Title: rab12 (RAB12, member RAS oncogene family), Danio rerio [Q502Q0]

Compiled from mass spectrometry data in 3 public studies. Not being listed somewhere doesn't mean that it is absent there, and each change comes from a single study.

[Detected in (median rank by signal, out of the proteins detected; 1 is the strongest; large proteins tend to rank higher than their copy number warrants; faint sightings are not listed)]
  larval trunk; #1800 of 5700 (1 study)
  PAC2 cells; #3400 of 6400 (1 study)
  ventricle; #3100 of 5000 (1 study)
  atrium; #3500 of 5300 (1 study)